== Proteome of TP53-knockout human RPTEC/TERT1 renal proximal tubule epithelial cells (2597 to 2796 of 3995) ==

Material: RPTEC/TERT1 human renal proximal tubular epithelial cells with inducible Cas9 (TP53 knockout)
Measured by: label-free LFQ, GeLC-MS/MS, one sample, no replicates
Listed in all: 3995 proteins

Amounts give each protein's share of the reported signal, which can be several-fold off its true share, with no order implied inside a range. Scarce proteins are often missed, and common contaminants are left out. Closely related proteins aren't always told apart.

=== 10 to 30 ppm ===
AARSD1 Alanyl-tRNA editing protein Aarsd1
ABCD3 ATP-binding cassette sub-family D member 3
ABCF3 ATP-binding cassette sub-family F member 3
ADPGK ADP-dependent glucokinase
AGTRAP Type-1 angiotensin II receptor-associated protein
AKT1 RAC-alpha serine/threonine-protein kinase
ALG5 Dolichyl-phosphate beta-glucosyltransferase
ARFGEF2 Brefeldin A-inhibited guanine nucleotide-exchange protein 2
ARHGEF28 Rho guanine nucleotide exchange factor 28
ARHGEF7 Rho guanine nucleotide exchange factor 7
ASCC3 Activating signal cointegrator 1 complex subunit 3
ASF1B Histone chaperone ASF1B
ATG5 Autophagy protein 5
ATP2C1 Calcium-transporting ATPase type 2C member 1
AURKA/AURKC Aurora kinase A
BID BH3-interacting domain death agonist
BIRC6 Dual E2 ubiquitin-conjugating enzyme/E3 ubiquitin-protein ligase BIRC6
BOD1L1/BOD1 Biorientation of chromosomes in cell division protein 1-like 1
BRCC3 Lys-63-specific deubiquitinase BRCC36
CAP2 Adenylyl cyclase-associated protein 2
CARS2 Probable cysteine--tRNA ligase, mitochondrial
CCDC134 Coiled-coil domain-containing protein 134
CCDC6 Coiled-coil domain-containing protein 6
CCDC9 Coiled-coil domain-containing protein 9
CDC27 Cell division cycle protein 27 homolog
CEBPZ CCAAT/enhancer-binding protein zeta
CETN2/CETN1 Centrin-2
CHD1L Chromodomain-helicase-DNA-binding protein 1-like
CHTOP Chromatin target of PRMT1 protein
CLDN1 Claudin-1
CLNS1A Methylosome subunit pICln
CLPX ATP-dependent clpX-like chaperone, mitochondrial
CPSF2 Cleavage and polyadenylation specificity factor subunit 2
CSTF1 Cleavage stimulation factor subunit 1
CWC22 Pre-mRNA-splicing factor CWC22 homolog
DAG1 Dystroglycan 1
DCUN1D1 DCN1-like protein 1
DDAH2 Putative hydrolase DDAH2
DDI2 Protein DDI1 homolog 2
DHCR24 Delta(24)-sterol reductase
DIAPH2 Protein diaphanous homolog 2
DIP2B Disco-interacting protein 2 homolog B
DIS3L2 DIS3-like exonuclease 2
DLGAP4 Disks large-associated protein 4
DPM1 Dolichol-phosphate mannosyltransferase subunit 1
DYSF Dysferlin
EIF4E2 Eukaryotic translation initiation factor 4E type 2
ELP1 Elongator complex protein 1
EMC4 ER membrane protein complex subunit 4
ENY2 Transcription and mRNA export factor ENY2
EXOC7 Exocyst complex component 7
FAHD2A/FAHD2B Oxaloacetate tautomerase FAHD2A, mitochondrial
FOLR1 Folate receptor alpha
FOSL1 Fos-related antigen 1
FTO Alpha-ketoglutarate-dependent dioxygenase FTO
GABARAPL2 Gamma-aminobutyric acid receptor-associated protein-like 2
GCC1 GRIP and coiled-coil domain-containing protein 1
GCC2 GRIP and coiled-coil domain-containing protein 2
GIT2 ARF GTPase-activating protein GIT2
GOLGA7 Golgin subfamily A member 7
GPKOW G-patch domain and KOW motifs-containing protein
GSK3A Glycogen synthase kinase-3 alpha
GTF2E2 Transcription initiation factor IIE subunit beta
GTF3C3 General transcription factor 3C polypeptide 3
GTF3C5 General transcription factor 3C polypeptide 5
GTPBP1 GTP-binding protein 1
HAUS6 HAUS augmin-like complex subunit 6
HEXIM1 Protein HEXIM1
IAH1 Isoamyl acetate-hydrolyzing esterase 1 homolog
IFI35 Interferon-induced 35 kDa protein
IPO11 Importin-11
IRGQ Immunity-related GTPase family Q protein
ITPA Inosine triphosphate pyrophosphatase
JUNB Transcription factor JunB
KIF22 Kinesin-like protein KIF22
LARS2 Leucine--tRNA ligase, mitochondrial
LGALS3BP Galectin-3-binding protein
LRPAP1 Alpha-2-macroglobulin receptor-associated protein
LRSAM1 E3 ubiquitin-protein ligase LRSAM1
LSM14B Protein LSM14 homolog B
LSM3 U6 snRNA-associated Sm-like protein LSm3
LSM8 U6 snRNA-associated Sm-like protein LSm8
LXN Latexin
LYAR Cell growth-regulating nucleolar protein
MAP2K3 Dual specificity mitogen-activated protein kinase kinase 3
MAP4K5 Mitogen-activated protein kinase kinase kinase kinase 5
MAVS Mitochondrial antiviral-signaling protein
MCRIP1 Mapk-regulated corepressor-interacting protein 1
MGMT Methylated-DNA--protein-cysteine methyltransferase
MIOS GATOR2 complex protein MIOS
MORF4L1 Mortality factor 4-like protein 1
MRPL23 Large ribosomal subunit protein uL23m
MRPL38 Large ribosomal subunit protein mL38
MRPL4 Large ribosomal subunit protein uL4m
MRPL45 Large ribosomal subunit protein mL45
MRPL46 Large ribosomal subunit protein mL46
MRPL49 Large ribosomal subunit protein mL49
MRPS17 Small ribosomal subunit protein uS17m
MRPS23 Small ribosomal subunit protein mS23
MRPS30 Large ribosomal subunit protein mL65
MYO9B Unconventional myosin-IXb
NDUFA12 NADH dehydrogenase [ubiquinone] 1 alpha subcomplex subunit 12
NDUFA9 NADH dehydrogenase [ubiquinone] 1 alpha subcomplex subunit 9, mitochondrial
NDUFAF2 NADH dehydrogenase [ubiquinone] 1 alpha subcomplex assembly factor 2
NDUFB7 NADH dehydrogenase [ubiquinone] 1 beta subcomplex subunit 7
NEDD4L E3 ubiquitin-protein ligase NEDD4-like
NENF Neudesin
NGDN Neuroguidin
NIF3L1 NIF3-like protein 1
NIT1 Deaminated glutathione amidase
NME7 Nucleoside diphosphate kinase homolog 7
NOL10 Nucleolar protein 10
NOP14 Nucleolar protein 14
NOP53 Ribosome biogenesis protein NOP53
NR2C2AP Nuclear receptor 2C2-associated protein
NRP2 Neuropilin-2
NUDT1 Oxidized purine nucleoside triphosphate hydrolase
NUF2 Kinetochore protein Nuf2
NUP85 Nuclear pore complex protein Nup85
NXF1 Nuclear RNA export factor 1
OSBPL9 Oxysterol-binding protein-related protein 9
PCCB Propionyl-CoA carboxylase beta chain, mitochondrial
PCID2 PCI domain-containing protein 2
PCK2/PCK1 Phosphoenolpyruvate carboxykinase [GTP], mitochondrial
PDPR Pyruvate dehydrogenase phosphatase regulatory subunit, mitochondrial
PDZD11 PDZ domain-containing protein 11
PI4K2A Phosphatidylinositol 4-kinase type 2-alpha
PLK1 Serine/threonine-protein kinase PLK1
POLR1D DNA-directed RNA polymerases I and III subunit RPAC2
POLR2H DNA-directed RNA polymerases I, II, and III subunit RPABC3
PPFIA1/PPFIA2/PPFIA4 Liprin-alpha-1
PPIC Peptidyl-prolyl cis-trans isomerase C
PPP1R8 Nuclear inhibitor of protein phosphatase 1
PREP Prolyl endopeptidase
PRKCI/PRKCZ Protein kinase C iota type
PRRC1 Protein PRRC1
PSMD10 26S proteasome non-ATPase regulatory subunit 10
PSPH Phosphoserine phosphatase
PTPRK Receptor-type tyrosine-protein phosphatase kappa
PYCR3 Pyrroline-5-carboxylate reductase 3
RAB3D Ras-related protein Rab-3D
RAB5A Ras-related protein Rab-5A
RAB9A/RAB9B Ras-related protein Rab-9A
RAD23A UV excision repair protein RAD23 homolog A
RELCH RAB11-binding protein RELCH
RFC1 Replication factor C subunit 1
RFK Riboflavin kinase
RGS10 Regulator of G-protein signaling 10
RIGI Antiviral innate immune response receptor RIG-I
RIPK1 Receptor-interacting serine/threonine-protein kinase 1
RNASEH2C Ribonuclease H2 subunit C
RNASET2 Ribonuclease T2
RNF2 E3 ubiquitin-protein ligase RING2
RNF214 RING finger protein 214
RNMT mRNA cap guanine-N(7) methyltransferase
RPE/RPEL1 Ribulose-phosphate 3-epimerase
RRAS2 Ras-related protein R-Ras2
SCAF11 Protein SCAF11
SDF2L1 Stromal cell-derived factor 2-like protein 1
SEC24B Protein transport protein Sec24B
SLAIN2 SLAIN motif-containing protein 2
SMARCD1 SWI/SNF-related matrix-associated actin-dependent regulator of chromatin subfamily D member 1
SMNDC1 Survival of motor neuron-related-splicing factor 30
SNF8 Vacuolar-sorting protein SNF8
SPAG7 Sperm-associated antigen 7
STARD13 StAR-related lipid transfer protein 13
STK10 Serine/threonine-protein kinase 10
TACC1 Transforming acidic coiled-coil-containing protein 1
TBCC Tubulin-specific chaperone C
TERT Telomerase reverse transcriptase
TEX264 Testis-expressed protein 264
TFCP2/TFCP2L1 Alpha-globin transcription factor CP2
THOC3 THO complex subunit 3
THOC6 THO complex subunit 6
TIMM44 Mitochondrial import inner membrane translocase subunit TIM44
TMEM30A/TMEM30B Cell cycle control protein 50A
TNFRSF12A Tumor necrosis factor receptor superfamily member 12A
TNPO2 Transportin-2
TRIR Telomerase RNA component interacting RNase
TSPAN13/TSPAN31 Tetraspanin-13
TXNRD2 Thioredoxin reductase 2, mitochondrial
UBE2E2/UBE2E1/UBE2E3 Ubiquitin-conjugating enzyme E2 E2
UBE3C Ubiquitin-protein ligase E3C
UBLCP1 Ubiquitin-like domain-containing CTD phosphatase 1
UTP20 Small subunit processome component 20 homolog
VAMP2/VAMP1 Vesicle-associated membrane protein 2
VEZT Vezatin
VPS53 Vacuolar protein sorting-associated protein 53 homolog
VTI1B Vesicle transport through interaction with t-SNAREs homolog 1B
VWA8 von Willebrand factor A domain-containing protein 8
WASH3P/WASH2P Putative WAS protein family homolog 3
WDR12 Ribosome biogenesis protein WDR12
WDR82 WD repeat-containing protein 82
YIF1B Protein YIF1B
ZC3H4 Zinc finger CCCH domain-containing protein 4
ZFYVE16 Zinc finger FYVE domain-containing protein 16
ZNF598 E3 ubiquitin-protein ligase ZNF598
ZNF622 Cytoplasmic 60S subunit biogenesis factor ZNF622
ZNRD2 Protein ZNRD2
ZPR1 Zinc finger protein ZPR1